# Signal transducer and activator of transcription 1 (Stat1), Mus musculus [P42225] (entries 1 to 229 of 458)

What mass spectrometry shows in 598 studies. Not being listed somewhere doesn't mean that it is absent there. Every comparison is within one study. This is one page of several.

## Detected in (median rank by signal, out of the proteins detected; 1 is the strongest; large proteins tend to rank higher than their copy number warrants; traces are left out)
• splenic CD4+ T cells: #27 of 1700 (1 study)
• hepatocellular carcinoma tumor: #33 of 1100 (1 study)
• cortical thymic epithelial cells: #56 of 2900 (1 study)
• lymph node T cells: #88 of 7000 (1 study)
• activated splenocytes: #91 of 5000 (1 study)
• spinal cord macrophages: #120 of 8400 (1 study)
• spleen T cells: #92 of 3300 (1 study)
• pericytes: #170 of 5000 (1 study)
• blood myeloid cells: #180 of 6000 (1 study)
• ML-1 cells: #210 of 7000 (1 study)
• B cells: #200 of 6000 (3 studies, 180 to 210)
• liver sinusoidal endothelial cells: #230 of 6500 (1 study)
• CD4+ T cells: #220 of 6100 (9 studies, middle half 80 to 330)
• naive CD4+ T cells: #170 of 3500 (4 studies, 72 to 230)
• γδT17 cells: #260 of 6100 (1 study)
• cytotoxic T cells: #270 of 6600 (5 studies, 120 to 330)
• naive CD8+ T cells: #240 of 4700 (2 studies, 140 to 340)
• CD8+ T cells: #300 of 6500 (15 studies, middle half 210 to 370)
• preosteoclasts: #290 of 5600 (1 study)
• activated CD4+ T cells: #270 of 4600 (2 studies, 250 to 280)
• bone marrow inflammatory monocytes: #360 of 6700 (1 study)
• dorsal root ganglion macrophages: #200 of 1900 (1 study)
• Th2 cells: #380 of 7200 (2 studies, 340 to 430)
• skin fibroblasts: #340 of 5400 (1 study)
• spleen B cells: #360 of 5900 (2 studies, 330 to 400)
• natural killer cells: #330 of 4600 (1 study)
• spleen: #380 of 6100 (13 studies, middle half 240 to 510)
• activated B cells: #440 of 7800 (2 studies, 170 to 720)
• splenic red pulp macrophages: #400 of 6400 (1 study)
• thymus: #470 of 7800 (3 studies, 420 to 510)
• cecal submucosal edema: #250 of 2100 (1 study)
• cultured microglia: #470 of 7000 (1 study)
• bone marrow-derived macrophages: #380 of 4300 (12 studies, middle half 340 to 510)
• glomeruli: #560 of 9700 (1 study)
• dendritic cells: #140 of 560 (1 study)
• T cells: #440 of 5100 (4 studies, 190 to 500)
• bone marrow monocytes: #400 of 4100 (1 study)
• Th17 cells: #420 of 4600 (2 studies, 160 to 680)
• activated T cells: #300 of 2300 (1 study)
• liver endothelial cells: #410 of 4100 (1 study)
• kidney abscess (Mus musculus with Staphylococcus aureus): #300 of 2100 (1 study)
• induced regulatory T cells: #420 of 3800 (1 study)
• AML cells: #520 of 5600 (1 study)
• marginal zone B cells: #500 of 4900 (1 study)
• splenic marginal zone B cells: #500 of 4900 (1 study)
• bone marrow-derived dendritic cells (Mus musculus with Murine coronavirus): #360 of 2600 (1 study)
• lung neutrophils: #460 of 4000 (2 studies, 310 to 610)
• bEnd.3 cells: #570 of 5300 (2 studies, 550 to 590)
• abscess interface (Mus musculus with Staphylococcus aureus): #370 of 2200 (1 study)
• T-cell blasts: #520 of 4100 (1 study)
• bone marrow neutrophils: #490 of 3700 (4 studies, 370 to 530)
• MutuDC cells: #680 of 6400 (1 study)
• hematopoietic stem cells: #620 of 4900 (2 studies, 500 to 740)
• cortical neurons (Mus musculus with West Nile virus): #640 of 4800 (1 study)
• N9 microglia: #740 of 6300 (1 study)
• lung tumor: #670 of 5000 (2 studies, 160 to 1200)
• peritoneal exudate cells: #660 of 4700 (1 study)
• colon (Mus musculus with Citrobacter rodentium): #660 of 4700 (1 study)
• kidney glomerulus: #910 of 8800 (1 study)
• Hepa 1-6 cells: #880 of 7800 (1 study)
• alveolar macrophages: #650 of 4000 (1 study)
• gastric epithelial cells: #680 of 4400 (1 study)
• colon epithelial cells: #780 of 5800 (4 studies, 440 to 2100)
• cortical astrocytes: #840 of 6500 (1 study)
• forearm bone: #830 of 6400 (1 study)
• preMegE bone marrow progenitors: #700 of 4200 (1 study)
• lens fiber cells: #570 of 2300 (1 study)
• lineage-negative bone marrow cells: #750 of 4000 (1 study)
• femur: #940 of 6200 (1 study)
• ileum: #740 of 3800 (2 studies, 460 to 1000)
• preCFU-E bone marrow progenitors: #810 of 4400 (1 study)
• pelvis: #960 of 6100 (1 study)
• Hoxb8-derived macrophages: #800 of 4300 (1 study)
• colon: #750 of 3700 (10 studies, middle half 330 to 1200)
• small intestine: #980 of 6000 (2 studies, 670 to 1300)
• Hoxb8-derived neutrophils: #790 of 3900 (1 study)
• macrophages: #950 of 5500 (2 studies, 740 to 1200)
• calvaria: #870 of 4600 (1 study)
• bone marrow-derived dendritic cells: #710 of 2900 (2 studies, 560 to 860)
• forebrain: #1200 of 7600 (1 study)
• B16-F10 cells: #1200 of 7400 (1 study)
• peritoneal macrophages: #1100 of 6800 (1 study)
• lung: #1000 of 5700 (19 studies, middle half 690 to 1300)
• bone marrow: #930 of 4400 (4 studies, 560 to 1000)
• bone marrow pro/pre-B cells: #900 of 4200 (1 study)
• podocytes: #1000 of 5500 (2 studies, 840 to 1200)
• diaphragm: #1100 of 6100 (1 study)
• leukemia stem cells: #1100 of 6100 (2 studies, 420 to 1900)
• peritoneal mast cells: #1000 of 4700 (1 study)
• mesangial cells: #880 of 3500 (1 study)
• ovary: #1300 of 6900 (2 studies, 1200 to 1300)
• subcutaneous white adipose tissue: #1200 of 6100 (3 studies, 1100 to 1300)
• microglia: #1100 of 5600 (10 studies, middle half 930 to 1700)
• gonadal white adipocytes: #1400 of 7600 (1 study)
• large intestine: #1300 of 7300 (1 study)
• blood basophils: #960 of 3700 (1 study)
• Ba/F3 cells: #1100 of 4900 (3 studies, 760 to 1600)
• epididymal white adipose tissue: #1200 of 5500 (4 studies, 1100 to 1400)
• B16 cells: #1200 of 5600 (1 study)
• blood progenitor cells: #1500 of 8300 (1 study)
• glomerular endothelial cells: #1000 of 4000 (1 study)
• fetal liver HSPCs: #1000 of 3800 (1 study)
• lens: #930 of 3100 (2 studies, 480 to 1400)
• skin: #870 of 2700 (3 studies, 730 to 2700)
• adipose tissue: #1400 of 6500 (1 study)
• tibialis anterior muscle: #500 of 820 (1 study)
• cerebrospinal fluid: #910 of 2800 (1 study)
• gonadal adipose tissue: #1400 of 6400 (1 study)
• intestinal epithelial cells: #1500 of 7300 (1 study)
• astrocytes: #1400 of 6800 (2 studies, 370 to 2500)
• midbrain: #1300 of 5100 (1 study)
• kidney (Mus musculus with Mouse kidney parvovirus): #820 of 2100 (1 study)
• lung endothelial cells: #540 of 900 (1 study)
• RAW264.7 cells (Mus musculus with Streptococcus suis): #970 of 2800 (1 study)
• sublingual gland: #1200 of 3900 (1 study)
• immortalized macrophages: #1100 of 3400 (2 studies, 930 to 1300)
• bronchoalveolar lavage fluid: #810 of 1900 (2 studies, 700 to 920)
• C2C12 cells: #1600 of 7200 (1 study)
• MH22a cells: #1500 of 6300 (1 study)
• fibroblasts: #1500 of 6400 (2 studies, 1300 to 1700)
• liver: #1300 of 4900 (81 studies, middle half 1000 to 1700)
• subcutaneous adipose tissue: #1500 of 6200 (2 studies, 1500 to 1600)
• dorsal root ganglion: #1700 of 7900 (3 studies, 1200 to 2000)
• immortalized bone marrow-derived macrophages: #1300 of 4400 (5 studies, 520 to 2200)
• colon epithelium (Mus musculus with Citrobacter rodentium): #1500 of 6300 (1 study)
• stomach: #1700 of 7700 (3 studies, 1400 to 2900)
• intestinal villus: #650 of 1000 (1 study)
• brown adipose tissue: #1400 of 4600 (9 studies, middle half 1000 to 1800)
• monocytic MDSCs: #880 of 1900 (1 study)
• neural retina: #1600 of 6200 (2 studies, 1100 to 2200)
• embryonic fibroblasts: #1700 of 6500 (18 studies, middle half 1400 to 2700)
• testis: #1600 of 5900 (7 studies, 1100 to 2700)
• sciatic nerve: #1700 of 6400 (5 studies, 640 to 2600)
• glomerulus: #1300 of 4200 (5 studies, 1300 to 4200)
• brain endothelial cells: #1500 of 5500 (3 studies, 530 to 1800)
• NSC-34 cells: #1700 of 6300 (1 study)
• cardiomyocytes: #1600 of 5500 (3 studies, 830 to 2000)
• colonic mucus: #820 of 1500 (1 study)
• primary hepatocytes: #1500 of 4900 (2 studies, 1400 to 1500)
• spermatocytes: #1800 of 7000 (1 study)
• E0771 cells: #1600 of 6000 (1 study)
• osteoclasts: #1200 of 3400 (1 study)
• RAW264.7 cells: #1300 of 3800 (6 studies, 430 to 1800)
• synovial fluid: #950 of 2000 (1 study)
• spinal cord stem cell cultures: #1500 of 4900 (1 study)
• intestine: #1900 of 7600 (3 studies, 1400 to 2000)
• submandibular gland: #1400 of 3900 (1 study)
• saliva: #1200 of 2700 (1 study)
• GT1-7 cells: #1400 of 3700 (1 study)
• cortical projection neurons: #860 of 1400 (1 study)
• visceral adipose tissue: #1800 of 6300 (2 studies, 1400 to 2300)
• 3T3-L1 adipocytes: #1300 of 3000 (1 study)
• mast cells: #1900 of 6600 (1 study)
• cortical GFP-negative cells: #1300 of 3200 (1 study)
• embryo head: #2000 of 7400 (1 study)
• thalamus: #2200 of 8800 (1 study)
• cecum: #1600 of 4200 (1 study)
• kidney: #1800 of 5700 (19 studies, middle half 1400 to 2800)
• calvarial osteoblasts: #1700 of 4800 (1 study)
• left atrium: #1800 of 5300 (2 studies, 1500 to 2000)
• cortex: #2000 of 6700 (1 study)
• right atrium: #1800 of 5500 (2 studies, 1600 to 2000)
• pancreatic islets: #1900 of 5900 (5 studies, 690 to 3300)
• LSK hematopoietic stem and progenitor cells: #970 of 1500 (1 study)
• Y1 cells: #1500 of 3400 (1 study)
• small intestine epithelium: #1700 of 4200 (2 studies, 1100 to 2300)
• alveolar type 2 cells: #1600 of 3700 (1 study)
• BV-2 cells: #2100 of 6200 (3 studies, 1200 to 2400)
• suprachiasmatic nucleus: #1000 of 1500 (1 study)
• inhibitory forebrain neurons: #1600 of 3800 (1 study)
• distal colon: #2100 of 6000 (1 study)
• kidney cortex: #1100 of 1800 (1 study)
• nucleus pulposus: #1700 of 4300 (1 study)
• thoracic aorta: #2400 of 7900 (1 study)
• proximal colon: #2100 of 5900 (1 study)
• reticulocytes: #1200 of 2000 (1 study)
• forepaw: #1600 of 3500 (1 study)
• cancer-associated fibroblasts: #2100 of 5500 (1 study)
• cortical cultures (Mus musculus with Human alphaherpesvirus 1): #1800 of 4100 (1 study)
• hepatocytes: #2100 of 5300 (4 studies, 1000 to 3700)
• back skin: #1700 of 3600 (1 study)
• tenocytes: #2200 of 6200 (1 study)
• heart: #1900 of 4500 (19 studies, middle half 1600 to 2500)
• hematopoietic progenitor cells: #2300 of 6600 (1 study)
• granulosa cells: #1600 of 3200 (1 study)
• jejunum: #2100 of 5400 (3 studies, 480 to 2600)
• Paneth cells: #2000 of 4600 (1 study)
• Paneth cells (Mus musculus with Salmonella enterica): #2000 of 4600 (1 study)
• neuroblastoma tumor: #2700 of 8200 (2 studies, 2500 to 2800)
• J774A.1 cells: #2300 of 5900 (1 study)
• prefrontal cortex: #2200 of 5600 (4 studies, 1200 to 3600)
• spinal cord neural stem cells: #2300 of 5400 (1 study)
• cortical neurons: #2300 of 5500 (5 studies, 360 to 4600)
• CT26 cells: #1400 of 2100 (1 study)
• NIH-3T3 cells: #2300 of 5300 (6 studies, 1700 to 3100)
• IMG microglial cells: #2800 of 7700 (2 studies, 2700 to 2900)
• C2C12 myotubes: #2300 of 5400 (2 studies, 340 to 4400)
• skeletal muscle: #2400 of 5600 (4 studies, 2000 to 3900)
• left ventricle: #2200 of 4800 (5 studies, 820 to 2900)
• cortical cultures: #2100 of 4200 (1 study)
• mini-oocytes: #2500 of 6000 (1 study)
• lung fibroblasts: #2700 of 7100 (1 study)
• MIN6 cells: #2400 of 5600 (2 studies, 1200 to 3700)
• right ventricle: #2300 of 4900 (3 studies, 1800 to 2900)
• Hoxb8 progenitor cells: #2300 of 4800 (1 study)
• blood plasma: #1600 of 2400 (1 study)
• retina: #2400 of 5400 (6 studies, 1400 to 3300)
• spermatogonia: #2600 of 5900 (2 studies, 2100 to 3000)
• tendon: #2000 of 3600 (1 study)
• heart left ventricle: #2300 of 4700 (2 studies, 1900 to 2700)
• paw skin: #2800 of 6900 (2 studies, 2800 to 2900)
• NCU10K cells: #2100 of 3600 (1 study)
• Hoxb8-FL cells: #1800 of 2600 (1 study)
• iKras PDAC cells: #2500 of 5100 (1 study)
• hypothalamus: #2800 of 6200 (6 studies, 1800 to 3600)
• brain: #2800 of 6000 (26 studies, middle half 2300 to 3400)
• reprogrammed hepatocytes: #2300 of 3800 (1 study)
• intestinal organoids: #2700 of 5300 (2 studies)
• frontal cortex: #2700 of 5400 (2 studies, 1600 to 3900)
• mammary xenograft tumor (Homo sapiens with Mus musculus): #3400 of 8100 (1 study)
• hippocampal neurons: #3200 of 7300 (2 studies, 2600 to 3800)
• aorta: #2500 of 4400 (3 studies, 2500 to 2700)
• pancreas: #3300 of 7400 (2 studies, 2900 to 3600)
• cerebral cortex: #3100 of 6800 (7 studies, 2200 to 3500)
• round spermatids: #3000 of 6100 (2 studies, 3000 to 3100)
• BMA3.1A7 cells: #2900 of 5500 (1 study)
• hippocampus: #3000 of 5700 (20 studies, middle half 2400 to 3400)
• nucleus accumbens: #2900 of 5400 (1 study)
• muscle stem cells: #3100 of 5900 (2 studies, 2200 to 3900)